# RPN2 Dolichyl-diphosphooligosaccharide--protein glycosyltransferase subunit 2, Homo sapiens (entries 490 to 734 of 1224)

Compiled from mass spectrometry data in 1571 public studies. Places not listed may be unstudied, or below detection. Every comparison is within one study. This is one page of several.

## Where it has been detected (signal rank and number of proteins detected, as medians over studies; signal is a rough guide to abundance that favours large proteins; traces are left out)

- lung alveoli [#330 of 1700 (1 study)]
- right ventricle myocardium [#410 of 2600 (1 study)]
- limbal epithelial stem cells [#520 of 4100 (1 study)]
- CaOV3 cells [#570 of 5000 (1 study)]
- thyroid gland [#510 of 4000 (3 studies, 110 to 600)]
- HFFF-TERT fibroblasts (Homo sapiens with Vaccinia virus) [#670 of 6900 (2 studies, 640 to 700)]
- A549-hACE2 cells [#660 of 6700 (1 study)]
- Jurkat cells [#620 of 5900 (18 studies, middle half 460 to 770)]
- K562 cells [#630 of 5900 (23 studies, middle half 430 to 950)]
- P12-ICHIKAWA cells [#470 of 3300 (1 study)]
- cancer-associated fibroblasts [#670 of 6700 (2 studies, 640 to 690)]
- pancreatic cancer cell lines [#490 of 3500 (1 study)]
- LGG275 astrocytoma cells [#600 of 5300 (1 study)]
- pelvis bone marrow [#610 of 5500 (1 study)]
- hTERT-BJ-5ta fibroblasts [#400 of 2300 (1 study)]
- liver endothelial cells [#760 of 8400 (1 study)]
- A549-hACE2 cells (Homo sapiens with Severe acute respiratory syndrome coronavirus 2) [#680 of 6700 (1 study)]
- induced neurons [#630 of 5900 (5 studies, 59 to 800)]
- OMM2.5 cells [#480 of 3400 (1 study)]
- HEK293T cells [#590 of 5100 (48 studies, middle half 470 to 850)]
- NALM-6 cells [#750 of 8100 (1 study)]
- NB1 cells [#760 of 8300 (2 studies, 380 to 1100)]
- SK-N-BE(2)-C cells [#570 of 4700 (1 study)]
- MIA PaCa-2 cells [#600 of 5100 (13 studies, middle half 560 to 750)]
- SK-N-SH cells (Homo sapiens with Japanese encephalitis virus) [#470 of 3200 (1 study)]
- RS4;11 cells [#640 of 5800 (1 study)]
- T-ALL cells [#580 of 4800 (2 studies, 310 to 850)]
- adipocytes [#510 of 3700 (2 studies, 280 to 740)]
- HFFF-TERT fibroblasts [#700 of 6900 (2 studies)]
- blood outgrowth endothelial cells [#770 of 8300 (1 study)]
- Huh7 xenograft tumor (Homo sapiens with Mus musculus) [#560 of 4400 (1 study)]
- MCF10A cells [#500 of 3400 (11 studies, middle half 330 to 600)]
- aortic endothelial cells [#660 of 6100 (2 studies, 560 to 760)]
- RKO cells [#610 of 5200 (9 studies, middle half 530 to 1000)]
- amnion [#390 of 2100 (1 study)]
- SK-N-SH cells [#490 of 3300 (1 study)]
- skin-derived mast cells [#540 of 4100 (1 study)]
- ventricular zone [#430 of 2600 (1 study)]
- CCRF-CEM cells [#510 of 3600 (1 study)]
- SK-N-SH cells (Homo sapiens with West Nile virus) [#480 of 3200 (1 study)]
- breast [#440 of 2600 (5 studies, 340 to 1200)]
- LS174T cells [#590 of 4700 (2 studies, 250 to 930)]
- platelets [#480 of 3100 (7 studies, 400 to 1700)]
- Ewing sarcoma cells [#730 of 7300 (1 study)]
- bone marrow plasma cells [#600 of 4900 (2 studies, 400 to 810)]
- ES-2 cells [#600 of 4800 (1 study)]
- 786-O cells [#380 of 1900 (2 studies, 260 to 490)]
- brain endothelial cells [#800 of 8500 (1 study)]
- ovary [#520 of 3600 (2 studies, 420 to 630)]
- U937 cells [#640 of 5400 (6 studies, 340 to 1300)]
- pluripotent stem cell-derived neurons [#560 of 4100 (1 study)]
- HMEC-1 cells [#500 of 3300 (1 study)]
- cartilage chondrocytes [#490 of 3100 (1 study)]
- decidua [#380 of 1900 (1 study)]
- cervical squamous cell carcinoma cells [#700 of 6300 (1 study)]
- LOUCY cells [#530 of 3600 (1 study)]
- SH-SY5Y cells [#740 of 7100 (15 studies, middle half 430 to 1200)]
- colon submucosa/wall [#480 of 3000 (1 study)]
- BE(2)-C cells [#650 of 5400 (2 studies, 400 to 900)]
- carotid atherosclerotic plaque [#490 of 3000 (2 studies, 480 to 490)]
- RPE1 cells [#490 of 3000 (5 studies, 280 to 780)]
- MOLT-16 cells [#520 of 3400 (1 study)]
- Hep3B2.1-7 cells [#720 of 6600 (1 study)]
- HGEK-16 gingival keratinocytes (Homo sapiens with Aggregatibacter actinomycetemcomitans) [#520 of 3300 (1 study)]
- SK-BR-3 cells [#670 of 5600 (3 studies, 230 to 1600)]
- ECRF24 cells [#520 of 3300 (1 study)]
- KM12 cells [#670 of 5500 (2 studies, 410 to 930)]
- dental pulp stem cells [#600 of 4400 (1 study)]
- C1R cells [#430 of 2200 (1 study)]
- BT40 cells [#620 of 4600 (1 study)]
- Huh7 cells (Homo sapiens with Severe acute respiratory syndrome coronavirus 2) [#700 of 5900 (2 studies, 210 to 1200)]
- hTERT RPE-1 cells [#770 of 7100 (3 studies, 260 to 860)]
- endothelial cells [#470 of 2700 (2 studies, 360 to 590)]
- lung fibroblasts on scaffold [#180 of 390 (1 study)]
- endothelial colony forming cells [#840 of 8300 (1 study)]
- iPSC-derived skeletal muscle cells [#310 of 1200 (1 study)]
- honeycomb cyst airway [#550 of 3500 (1 study)]
- tonsil [#560 of 3600 (2 studies, 540 to 570)]
- OV81.2 cells [#790 of 7200 (1 study)]
- skin [#500 of 2900 (11 studies, middle half 460 to 640)]
- duodenum [#340 of 1300 (2 studies, 300 to 380)]
- monocyte-derived dendritic cells [#430 of 2100 (1 study)]
- H1299 cells [#800 of 7300 (3 studies, 390 to 1100)]
- H1944 cells [#480 of 2700 (1 study)]
- HPB-ALL cells [#540 of 3200 (1 study)]
- gingiva [#360 of 1400 (1 study)]
- breast tumor [#570 of 3700 (8 studies, middle half 370 to 680)]
- fibroblasts (Homo sapiens with Murine respirovirus) [#810 of 7300 (1 study)]
- bone marrow leukemic blasts [#440 of 2200 (1 study)]
- testicular peritubular cells [#480 of 2600 (2 studies, 350 to 610)]
- bronchoalveolar lavage fluid [#640 of 4600 (1 study)]
- frontal lobe [#520 of 3000 (1 study)]
- occipital artery [#620 of 4200 (1 study)]
- LNCaP AI cells [#780 of 6700 (1 study)]
- neutrophils [#530 of 3100 (4 studies, 390 to 630)]
- JSQ-3 cells [#540 of 3300 (1 study)]
- colon cancer cells [#750 of 6100 (1 study)]
- kidney organoids [#590 of 3800 (2 studies, 140 to 1000)]
- HSB-2 cells [#550 of 3300 (1 study)]
- tumor-associated macrophages [#650 of 4700 (2 studies, 130 to 1200)]
- cortical neurons [#440 of 2200 (1 study)]
- intermediate monocytes [#610 of 4100 (1 study)]
- blastocyst [#730 of 5800 (1 study)]
- BeWo b30 cells [#610 of 4000 (1 study)]
- kidney endothelial cells [#880 of 8500 (1 study)]
- abdominal aorta [#240 of 600 (1 study)]
- lung [#530 of 3100 (9 studies, middle half 300 to 630)]
- triple-negative breast cancer cells [#460 of 2300 (1 study)]
- HGEK-16 gingival keratinocytes (Homo sapiens with Aggregatibacter aphrophilus) [#560 of 3300 (1 study)]
- KARPAS-45 cells [#560 of 3400 (1 study)]
- Capan-2 cells [#480 of 2400 (3 studies, 280 to 730)]
- breast lobules [#290 of 900 (1 study)]
- HCA2 fibroblasts [#430 of 2000 (1 study)]
- kidney [#540 of 3100 (8 studies, middle half 460 to 960)]
- pancreatic neuroendocrine neoplasm [#810 of 7000 (1 study)]
- H1688 cells [#450 of 2200 (1 study)]
- MDA-MB-231 cells [#640 of 4300 (38 studies, middle half 380 to 870)]
- SK-MEL-239 cells [#660 of 4700 (1 study)]
- MO3.13 cells [#420 of 1800 (4 studies, 120 to 730)]
- lung endothelial cells [#900 of 8500 (1 study)]
- HPAF-II cells [#510 of 2700 (3 studies, 420 to 540)]
- T cells [#600 of 3700 (7 studies, 350 to 960)]
- muscle-tendon tissue [#540 of 3000 (1 study)]
- Ishikawa cells [#730 of 5400 (2 studies, 250 to 1200)]
- pleura [#740 of 5500 (1 study)]
- CD8+ T cells [#480 of 2400 (4 studies, 390 to 660)]
- JJN-3 cells [#920 of 8400 (1 study)]
- visceral adipose tissue [#470 of 2300 (3 studies, 400 to 930)]
- glioblastoma tumor [#560 of 3100 (1 study)]
- blood neutrophils [#590 of 3500 (10 studies, middle half 460 to 820)]
- cardiac organoids [#730 of 5200 (2 studies, 630 to 820)]
- memory T cells [#750 of 5500 (1 study)]
- thymus [#560 of 3100 (1 study)]
- HEL cells [#750 of 5500 (1 study)]
- fibroblastic foci [#450 of 2000 (2 studies, 320 to 590)]
- telencephalic organoids [#780 of 5900 (1 study)]
- thyroid [#450 of 1900 (3 studies, 250 to 690)]
- MelJuSo cells [#730 of 5000 (2 studies, 320 to 1100)]
- metastatic tumor [#470 of 2100 (1 study)]
- mammary gland [#320 of 950 (1 study)]
- A431 cells [#810 of 6200 (4 studies, 350 to 1100)]
- skull bone marrow [#680 of 4300 (1 study)]
- conventional CD4+ T cells [#560 of 3000 (1 study)]
- mammary xenograft tumor (Homo sapiens with Mus musculus) [#930 of 8100 (1 study)]
- medulloblastoma tumor [#940 of 8300 (1 study)]
- HPAC cells [#510 of 2400 (3 studies, 150 to 780)]
- OCI cells [#560 of 2900 (1 study)]
- CFPAC-1 cells [#490 of 2200 (2 studies, 340 to 640)]
- LP-1 cells [#940 of 8100 (1 study)]
- OVSAHO cells [#740 of 5000 (1 study)]
- regulatory T cells [#580 of 3100 (1 study)]
- CD3+ T cells [#580 of 3100 (1 study)]
- HGEK-16 gingival keratinocytes (Homo sapiens with Aggregatibacter aphrophilus with Aggregatibacter actinomycetemcomitans) [#610 of 3300 (1 study)]
- NCI-H23 cells [#780 of 5400 (2 studies, 310 to 1200)]
- HGEK-16 gingival keratinocytes [#590 of 3100 (1 study)]
- umbilical artery [#240 of 500 (1 study)]
- distal colon [#420 of 1600 (1 study)]
- CD4+CCR6+ T cells [#750 of 5000 (1 study)]
- SCC61 cells [#610 of 3300 (1 study)]
- iPSC-derived microglia [#740 of 4800 (4 studies, 500 to 880)]
- urinary bladder [#590 of 3100 (2 studies, 440 to 740)]
- OKF6/TERT1 cells [#690 of 4100 (1 study)]
- vertebra bone marrow [#790 of 5400 (1 study)]
- SNU-C5 cells (Homo sapiens with Escherichia coli) [#1000 of 9100 (1 study)]
- SCC13 cells [#710 of 4400 (1 study)]
- epidermis [#490 of 2100 (4 studies, 310 to 950)]
- tumor [#860 of 6200 (1 study)]
- HLE-B3 cells [#740 of 4600 (1 study)]
- cortex-derived Silk-Ovarioids [#260 of 580 (1 study)]
- anterior lens capsule [#810 of 5500 (1 study)]
- brain organoids (Homo sapiens with Oropouche virus) [#800 of 5200 (1 study)]
- RD cells (Homo sapiens with Enterovirus A71) [#560 of 2600 (1 study)]
- ALL-SIL cells [#630 of 3300 (1 study)]
- OPM-2 cells [#1000 of 8100 (1 study)]
- retina [#710 of 4100 (2 studies, 610 to 820)]
- SCC-25 cells [#640 of 3300 (1 study)]
- brain [#800 of 5100 (3 studies, 550 to 1500)]
- PL45 cells [#560 of 2500 (1 study)]
- meningioma [#450 of 1600 (2 studies, 300 to 600)]
- MFM223 and MDA-MB-231 cells [#940 of 6900 (1 study)]
- MDA-MB-231-LM2 cells [#850 of 5600 (1 study)]
- dermis [#570 of 2500 (2 studies, 250 to 900)]
- HD-MB03 cells [#750 of 4300 (2 studies, 700 to 800)]
- uterosacral ligament [#340 of 870 (1 study)]
- pancreatic duct-like organoids [#830 of 5200 (2 studies, 94 to 1600)]
- LN-18 cells [#550 of 2300 (1 study)]
- infrarenal aorta [#560 of 2300 (1 study)]
- naive pluripotent stem cells [#760 of 4300 (1 study)]
- prostate tumor xenograft [#450 of 1500 (1 study)]
- right atrial appendage [#730 of 3900 (1 study)]
- midbrain organoids [#770 of 4400 (2 studies, 470 to 1100)]
- diffuse intrinsic pontine glioma cells [#600 of 2600 (1 study)]
- proximal colon [#460 of 1600 (1 study)]
- iPSC-derived dopaminergic neurons [#1100 of 8800 (1 study)]
- chronic lymphocytic leukemia cells [#730 of 3800 (3 studies, 270 to 850)]
- medulla-derived Silk-Ovarioids [#290 of 580 (1 study)]
- prostate tumor orthograft (Homo sapiens with Mus musculus) [#650 of 3000 (1 study)]
- iPSC-derived neural stem cells (Homo sapiens with Zika virus) [#460 of 1500 (1 study)]
- placenta [#480 of 1600 (3 studies, 220 to 550)]
- breast cell lines [#580 of 2300 (1 study)]
- SNU-C5 cells [#1100 of 8000 (1 study)]
- esophagus [#640 of 2800 (6 studies, 59 to 1400)]
- dentate gyrus [#850 of 4900 (1 study)]
- melanoma [#1000 of 7300 (3 studies, 650 to 1300)]
- HaCaT cells (Homo sapiens with Human alphaherpesvirus 1) [#930 of 5800 (1 study)]
- ascending colon [#580 of 2300 (1 study)]
- ovarian carcinoma [#820 of 4400 (1 study)]
- nasal epithelium ALI culture (Homo sapiens with Severe acute respiratory syndrome coronavirus 2) [#810 of 4300 (1 study)]
- Caki-2 cells [#710 of 3300 (1 study)]
- iPSC-derived midbrain progenitor cells [#1000 of 6700 (1 study)]
- RMG-1 cells [#630 of 2500 (1 study)]
- activated CD4+ T cells [#730 of 3400 (1 study)]
- LM2 cells [#1100 of 7400 (1 study)]
- aortic valve [#780 of 3800 (1 study)]
- femoral artery [#760 of 3600 (1 study)]
- HaCaT cells [#710 of 3200 (8 studies, middle half 520 to 1000)]
- nasal mucosa [#620 of 2400 (2 studies, 140 to 1100)]
- neuroblastoma cells [#500 of 1600 (3 studies, 490 to 700)]
- skin dermal-epidermal junction [#380 of 920 (1 study)]
- HSC-6 cells [#720 of 3200 (1 study)]
- OCI-Ly1 cells [#1100 of 7900 (1 study)]
- SeAx cells [#750 of 3500 (1 study)]
- SUP-T1 cells [#670 of 2700 (2 studies, 630 to 710)]
- vertebral bone marrow [#360 of 760 (1 study)]
- nasal epithelium ALI culture [#850 of 4300 (1 study)]
- meninges [#680 of 2800 (2 studies, 600 to 760)]
- MCF7 and T47D cells [#1100 of 7400 (1 study)]
- RPTEC/TERT1 cells [#750 of 3300 (2 studies, 670 to 830)]
- urothelial cells (Homo sapiens with BK polyomavirus) [#1100 of 7500 (1 study)]
- THP-1 macrophages (Homo sapiens with Vaccinia virus) [#1100 of 7200 (1 study)]
- Ramos cells [#880 of 4500 (5 studies, 360 to 930)]
- pancreatic stroma [#590 of 2000 (1 study)]
- IMR-32 cells [#740 of 3200 (1 study)]
- U1 cells (Homo sapiens with Human immunodeficiency virus 1) [#1100 of 6400 (1 study)]
- HPDE cells [#670 of 2500 (1 study)]
- BT-474 cells [#1000 of 5600 (3 studies, 520 to 3000)]
- naive T cells [#980 of 5400 (1 study)]
- B cells [#720 of 2900 (3 studies, 370 to 1200)]
- MDA-MB-435 cells [#600 of 2000 (1 study)]
- intervertebral disc (Homo sapiens with Mycobacterium tuberculosis) [#500 of 1400 (1 study)]
- B-ALL cells [#580 of 1800 (1 study)]
- RC-K8 cells [#1200 of 7800 (1 study)]
- BT-549 cells [#1000 of 5900 (4 studies, 280 to 3000)]
- SNU-423 cells [#1100 of 6600 (1 study)]
- ACHN cells [#800 of 3400 (1 study)]